== Caenorhabditis elegans ORC (Origin Recognition Complex) subunit (orc-1) ==

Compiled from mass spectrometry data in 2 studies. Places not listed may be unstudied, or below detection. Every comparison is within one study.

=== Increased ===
day 6 vs day 0, wild type [insoluble protein aggregates from Caenorhabditis elegans]: 2.9-fold (n=3)
adult day 12 vs adult day 2, both control RNAi [whole adult Caenorhabditis elegans worms fed E. coli HT115]: 1.6-fold (n=5)

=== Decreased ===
tif-1A RNAi vs control RNAi at adult day 12 [whole adult Caenorhabditis elegans worms fed E. coli HT115]: 1.5-fold (n=5)